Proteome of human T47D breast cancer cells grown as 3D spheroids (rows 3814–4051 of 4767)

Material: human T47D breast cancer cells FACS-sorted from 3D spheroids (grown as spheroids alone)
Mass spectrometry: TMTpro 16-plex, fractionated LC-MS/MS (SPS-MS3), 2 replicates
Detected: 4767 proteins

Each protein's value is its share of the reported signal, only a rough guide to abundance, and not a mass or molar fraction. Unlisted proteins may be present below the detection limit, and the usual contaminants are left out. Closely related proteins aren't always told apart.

Phosphatidate cytidylyltransferase, mitochondrial (TAMM41): 14 ppm; Glomulin (GLMN): 14 ppm; F-BAR and double SH3 domains protein 1 (FCHSD1): 14 ppm; AT-rich interactive domain-containing protein 2 (ARID2): 14 ppm; Activated CDC42 kinase 1 (TNK2): 14 ppm; Lysosomal acid lipase/cholesteryl ester hydrolase (LIPA): 14 ppm; Cytohesin-2 (CYTH2): 14 ppm; Phosphorylase b kinase gamma catalytic chain, liver/testis isoform (PHKG2): 14 ppm; DNA methyltransferase 1-associated protein 1 (DMAP1): 14 ppm; Serine/threonine-protein phosphatase 2A regulatory subunit B'' subunit gamma (PPP2R3C): 14 ppm; Transcriptional repressor CTCF (CTCF): 14 ppm; NEDD8 ultimate buster 1 (NUB1): 14 ppm; Cytosolic iron-sulfur assembly component 2B (CIAO2B): 14 ppm; EH domain-binding protein 1 (EHBP1): 14 ppm; Electrogenic aspartate/glutamate antiporter SLC25A13, mitochondrial (SLC25A13): 14 ppm; Atlastin-2 (ATL2): 14 ppm; E3 ubiquitin-protein ligase RNF220 (RNF220): 14 ppm; Calpain-7 (CAPN7): 14 ppm; Rapamycin-insensitive companion of mTOR (RICTOR): 14 ppm; Nicotinamide/nicotinic acid mononucleotide adenylyltransferase 1 (NMNAT1): 14 ppm; Pre-mRNA-processing factor 40 homolog B (PRPF40B): 13 ppm; L-fucose kinase (FCSK): 13 ppm; NEDD4-like E3 ubiquitin-protein ligase WWP2 (WWP2): 13 ppm; Glucose 1,6-bisphosphate synthase (PGM2L1): 13 ppm.
Integrin alpha-3 (ITGA3): 13 ppm; Germinal-center associated nuclear protein (MCM3AP): 13 ppm; Thy-1 membrane glycoprotein (THY1): 13 ppm; Pleckstrin homology domain-containing family G member 3 (PLEKHG3): 13 ppm; Rho GTPase-activating protein 12 (ARHGAP12): 13 ppm; Rho guanine nucleotide exchange factor 10 (ARHGEF10): 13 ppm; Tectonin beta-propeller repeat-containing protein 2 (TECPR2): 13 ppm; F-box/LRR-repeat protein 18 (FBXL18): 13 ppm; SWI/SNF-related matrix-associated actin-dependent regulator of chromatin subfamily D member 1 (SMARCD1): 13 ppm; Protein ECT2 (ECT2): 13 ppm; RNA-binding motif, single-stranded-interacting protein 3 (RBMS3): 13 ppm; Ankyrin repeat and MYND domain-containing protein 2 (ANKMY2): 13 ppm; rRNA methyltransferase 3, mitochondrial (MRM3): 13 ppm; Catenin delta-2 (CTNND2): 13 ppm; Rho GTPase-activating protein 32 (ARHGAP32): 13 ppm; Protein TASOR 2 (TASOR2): 13 ppm; LIM domain-containing protein 1 (LIMD1): 13 ppm; Syntaxin-16 (STX16): 13 ppm; Small ribosomal subunit protein uS11m (MRPS11): 13 ppm; Zinc finger FYVE domain-containing protein 21 (ZFYVE21): 13 ppm; Antiviral innate immune response receptor RIG-I (RIGI): 13 ppm; RUN domain-containing protein 1 (RUNDC1): 13 ppm; Zinc finger protein 592 (ZNF592): 13 ppm; Synaptojanin-2 (SYNJ2): 13 ppm.
General transcription factor IIH subunit 2 (GTF2H2): 13 ppm; Zinc finger protein 574 (ZNF574): 13 ppm; Pantothenate kinase 3 (PANK3): 13 ppm; Biogenesis of lysosome-related organelles complex 1 subunit 4 (BLOC1S4): 13 ppm; Liprin-beta-2 (PPFIBP2): 13 ppm; INO80 complex subunit C (INO80C): 13 ppm; Large ribosomal subunit protein uL3m (MRPL3): 13 ppm; Polyribonucleotide 5'-hydroxyl-kinase Clp1 (CLP1): 13 ppm; Threonine synthase-like 1 (THNSL1): 13 ppm; Golgi integral membrane protein 4 (GOLIM4): 13 ppm; NFX1-type zinc finger-containing protein 1 (ZNFX1): 13 ppm; Spartin (SPART): 13 ppm; rRNA N(6)-adenosine-methyltransferase METTL5 (METTL5): 13 ppm; DCN1-like protein 4 (DCUN1D4): 13 ppm; Protein FMC1 homolog (FMC1): 13 ppm; Proteolipid protein 2 (PLP2): 13 ppm; Conserved oligomeric Golgi complex subunit 2 (COG2): 13 ppm; Centromere protein P (CENPP): 13 ppm; Ankyrin repeat domain-containing protein SOWAHC (SOWAHC): 13 ppm; Mesoderm induction early response protein 1 (MIER1): 13 ppm; TBC1 domain family member 23 (TBC1D23): 12 ppm; ATP-dependent RNA helicase DDX51 (DDX51): 12 ppm; Probable tRNA(His) guanylyltransferase (THG1L): 12 ppm; CAP-Gly domain-containing linker protein 2 (CLIP2): 12 ppm.
PHD finger protein 6 (PHF6): 12 ppm; Phosphatidylinositol 3-kinase catalytic subunit type 3 (PIK3C3): 12 ppm; Oxysterol-binding protein-related protein 10 (OSBPL10): 12 ppm; A-kinase anchor protein 17A (AKAP17A): 12 ppm; Protein CMSS1 (CMSS1): 12 ppm; MORC family CW-type zinc finger protein 3 (MORC3): 12 ppm; Mothers against decapentaplegic homolog 4 (SMAD4): 12 ppm; Glutamate--cysteine ligase regulatory subunit (GCLM): 12 ppm; Cytohesin-1 (CYTH1): 12 ppm; Transcriptional repressor NF-X1 (NFX1): 12 ppm; Zinc finger CCCH-type antiviral protein 1-like (ZC3HAV1L): 12 ppm; Protein strawberry notch homolog 1 (SBNO1): 12 ppm; GDP-D-glucose phosphorylase 1 (GDPGP1): 12 ppm; Protein LLP homolog (LLPH): 12 ppm; Auxilin (DNAJC6): 12 ppm; Replication factor C subunit 1 (RFC1): 12 ppm; Smoothelin (SMTN): 12 ppm; SH2 domain-containing protein 4A (SH2D4A): 12 ppm; SRSF protein kinase 2 (SRPK2): 12 ppm; Glycine cleavage system H protein, mitochondrial (GCSH): 12 ppm; Transcription factor JunB (JUNB): 12 ppm; Mucosa-associated lymphoid tissue lymphoma translocation protein 1 (MALT1): 12 ppm; Pre-mRNA-processing factor 17 (CDC40): 12 ppm; Tissue factor (F3): 12 ppm.
Splicing factor 3B subunit 4 (SF3B4): 12 ppm; Lysine-specific demethylase 4B (KDM4B): 12 ppm; Ras-related protein Rap-2a (RAP2A): 12 ppm; Pre-mRNA-processing factor 39 (PRPF39): 12 ppm; Anaphase-promoting complex subunit 10 (ANAPC10): 12 ppm; Ubiquitin-associated protein 1 (UBAP1): 12 ppm; Synaptojanin-2-binding protein (SYNJ2BP): 12 ppm; Proteasome activator complex subunit 4 (PSME4): 12 ppm; Ankyrin repeat and LEM domain-containing protein 2 (ANKLE2): 12 ppm; TBC1 domain family member 10A (TBC1D10A): 12 ppm; Nuclear valosin-containing protein-like (NVL): 12 ppm; UAP56-interacting factor (FYTTD1): 12 ppm; G-protein-signaling modulator 2 (GPSM2): 12 ppm; Uncharacterized protein CXorf38 (CXorf38): 12 ppm; Phosphoglycerate kinase 2 (PGK2): 12 ppm; Calcium uptake protein 1, mitochondrial (MICU1): 12 ppm; Hamartin (TSC1): 12 ppm; Breakpoint cluster region protein (BCR): 12 ppm; Metaxin-3 (MTX3): 12 ppm; H/ACA ribonucleoprotein complex non-core subunit NAF1 (NAF1): 12 ppm; Spindlin-1 (SPIN1): 12 ppm; Very-long-chain (3R)-3-hydroxyacyl-CoA dehydratase 3 (HACD3): 12 ppm; 28S rRNA (cytosine-C(5))-methyltransferase (NSUN5): 12 ppm; Protein KHNYN (KHNYN): 12 ppm.
Mismatch repair endonuclease PMS2 (PMS2): 12 ppm; Splicing regulator ARVCF (ARVCF): 12 ppm; Guanine nucleotide-binding protein G(I)/G(S)/G(O) subunit gamma-12 (GNG12): 12 ppm; AP-1 complex subunit sigma-2 (AP1S2): 12 ppm; Neudesin (NENF): 12 ppm; Ribosome-releasing factor 2, mitochondrial (GFM2): 12 ppm; Pseudouridylate synthase PUS7L (PUS7L): 12 ppm; Autophagy-related protein 13 (ATG13): 12 ppm; Peflin (PEF1): 11 ppm; N-terminal Xaa-Pro-Lys N-methyltransferase 1 (NTMT1): 11 ppm; NFU1 iron-sulfur cluster scaffold homolog, mitochondrial (NFU1): 11 ppm; tRNA (guanine(10)-N(2))-methyltransferase TRMT11 (TRMT11): 11 ppm; MICOS complex subunit MIC19 (CHCHD3): 11 ppm; Mechanosensitive cation channel TMEM63A (TMEM63A): 11 ppm; Ubiquitin-conjugating enzyme E2 B (UBE2B): 11 ppm; Condensin-2 complex subunit H2 (NCAPH2): 11 ppm; NAD-dependent protein deacetylase sirtuin-2 (SIRT2): 11 ppm; Transport and Golgi organization protein 6 homolog (TANGO6): 11 ppm; Syntaxin-7 (STX7): 11 ppm; (Lyso)-N-acylphosphatidylethanolamine lipase (ABHD4): 11 ppm; Signal-induced proliferation-associated 1-like protein 3 (SIPA1L3): 11 ppm; 28S rRNA (uridine-N(3))-methyltransferase (SPOUT1): 11 ppm; Protein zer-1 homolog (ZER1): 11 ppm; Transport and Golgi organization protein 2 homolog (TANGO2): 11 ppm.
Activating signal cointegrator 1 (TRIP4): 11 ppm; Sterile alpha motif domain-containing protein 1 (SAMD1): 11 ppm; RNA demethylase ALKBH5 (ALKBH5): 11 ppm; Mitogen-activated protein kinase kinase kinase kinase 5 (MAP4K5): 11 ppm; Protein Hook homolog 2 (HOOK2): 11 ppm; Myotubularin-related protein 12 (MTMR12): 11 ppm; Formylglycine-generating enzyme (SUMF1): 11 ppm; Protein diaphanous homolog 3 (DIAPH3): 11 ppm; Rhophilin-2 (RHPN2): 11 ppm; Uncharacterized protein KIAA0513 (KIAA0513): 11 ppm; MAGUK p55 subfamily member 2 (MPP2): 11 ppm; DENN domain-containing protein 10 (DENND10): 11 ppm; Ubiquitin carboxyl-terminal hydrolase 36 (USP36): 11 ppm; DDRGK domain-containing protein 1 (DDRGK1): 11 ppm; Acidic fibroblast growth factor intracellular-binding protein (FIBP): 11 ppm; ATP synthase F(0) complex subunit e, mitochondrial (ATP5ME): 11 ppm; F-box/WD repeat-containing protein 11 (FBXW11): 11 ppm; Cell division cycle protein 23 homolog (CDC23): 11 ppm; Receptor-type tyrosine-protein phosphatase alpha (PTPRA): 11 ppm; Integrator complex subunit 1 (INTS1): 11 ppm; Ubiquitin carboxyl-terminal hydrolase MINDY-3 (MINDY3): 11 ppm; Glycogen synthase kinase-3 beta (GSK3B): 11 ppm; Methylglutaconyl-CoA hydratase, mitochondrial (AUH): 11 ppm; Protein RUFY3 (RUFY3): 11 ppm.
Receptor-type tyrosine-protein phosphatase gamma (PTPRG): 11 ppm; MAP7 domain-containing protein 1 (MAP7D1): 11 ppm; Small ribosomal subunit protein uS14m (MRPS14): 11 ppm; Arrestin-C (ARR3): 11 ppm; DNA-directed RNA polymerase III subunit RPC5 (POLR3E): 11 ppm; FERM domain-containing protein 8 (FRMD8): 11 ppm; Peptide-N(4)-(N-acetyl-beta-glucosaminyl)asparagine amidase (NGLY1): 11 ppm; Caspase-2 (CASP2): 11 ppm; Branched-chain alpha-ketoacid dehydrogenase kinase (BCKDK): 11 ppm; Hepatocyte growth factor receptor (MET): 11 ppm; Constitutive coactivator of PPAR-gamma-like protein 2 (FAM120C): 11 ppm; Large ribosomal subunit protein uL23m (MRPL23): 11 ppm; Large ribosomal subunit protein mL43 (MRPL43): 11 ppm; Inositol polyphosphate 1-phosphatase (INPP1): 10 ppm; Thyroid receptor-interacting protein 6 (TRIP6): 10 ppm; Nucleoside diphosphate kinase 6 (NME6): 10 ppm; Transforming growth factor beta-1-induced transcript 1 protein (TGFB1I1): 10 ppm; Mitochondrial import receptor subunit TOM20 homolog (TOMM20): 10 ppm; Metalloproteinase inhibitor 2 (TIMP2): 10 ppm; Spindle and kinetochore-associated protein 2 (SKA2): 10 ppm; ATPase family gene 2 protein homolog B (AFG2B): 10 ppm; Ras-associated and pleckstrin homology domains-containing protein 1 (RAPH1): 10 ppm; SLAIN motif-containing protein 2 (SLAIN2): 10 ppm; PH-interacting protein (PHIP): 10 ppm.
Vam6/Vps39-like protein (VPS39): 10 ppm; Solute carrier family 12 member 9 (SLC12A9): 10 ppm; Mitochondrial antiviral-signaling protein (MAVS): 10 ppm; Biotinidase (BTD): 10 ppm; Zinc finger C3H1 domain-containing protein (ZFC3H1): 10 ppm; Chromatin accessibility complex protein 1 (CHRAC1): 10 ppm; Growth factor receptor-bound protein 7 (GRB7): 10 ppm; BSD domain-containing protein 1 (BSDC1): 10 ppm; Peptidyl-prolyl cis-trans isomerase FKBP8 (FKBP8): 10 ppm; Chromobox protein homolog 8 (CBX8): 10 ppm; Lymphocyte antigen 75 (LY75): 10 ppm; Trimethyllysine dioxygenase, mitochondrial (TMLHE): 10 ppm; 6-pyruvoyl tetrahydrobiopterin synthase (PTS): 10 ppm; GEM-interacting protein (GMIP): 10 ppm; Transcriptional enhancer factor TEF-5 (TEAD3): 10 ppm; Target of EGR1 protein 1 (TOE1): 10 ppm; Caveolae-associated protein 2 (CAVIN2): 10 ppm; Serine/threonine-protein kinase tousled-like 1 (TLK1): 10 ppm; Probable E3 ubiquitin-protein ligase HECTD4 (HECTD4): 10 ppm; Ribose-5-phosphate isomerase (RPIA): 10 ppm; Sulfhydryl oxidase 1 (QSOX1): 10 ppm; Sorting nexin-24 (SNX24): 10 ppm; Sentrin-specific protease 3 (SENP3): 9.9 ppm; Sorting nexin-16 (SNX16): 9.9 ppm.
Cytoplasmic polyadenylation element-binding protein 2 (CPEB2): 9.9 ppm; NmrA-like family domain-containing protein 1 (NMRAL1): 9.9 ppm; Caskin-2 (CASKIN2): 9.9 ppm; Transcriptional repressor p66-alpha (GATAD2A): 9.9 ppm; Deoxynucleotidyltransferase terminal-interacting protein 2 (DNTTIP2): 9.9 ppm; NF-kappa-B inhibitor alpha (NFKBIA): 9.9 ppm; Ras-related protein Rab-9A (RAB9A): 9.8 ppm; FLYWCH family member 2 (FLYWCH2): 9.8 ppm; FAST kinase domain-containing protein 2, mitochondrial (FASTKD2): 9.8 ppm; Protein Shroom3 (SHROOM3): 9.8 ppm; Rab GTPase-activating protein 1-like (RABGAP1L): 9.8 ppm; Collagen alpha-2(IV) chain (COL4A2): 9.8 ppm; Ribosome biogenesis regulatory protein homolog (RRS1): 9.8 ppm; Kelch domain-containing protein 3 (KLHDC3): 9.8 ppm; Retrotransposon-derived protein PEG10 (PEG10): 9.7 ppm; Serine/threonine-protein kinase MRCK gamma (CDC42BPG): 9.7 ppm; Protein PALS2 (PALS2): 9.7 ppm; Selenocysteine-specific elongation factor (EEFSEC): 9.7 ppm; Protein Dr1 (DR1): 9.7 ppm; Mitochondrial import receptor subunit TOM22 homolog (TOMM22): 9.6 ppm; UPF0488 protein C8orf33 (C8orf33): 9.6 ppm; Muskelin (MKLN1): 9.6 ppm.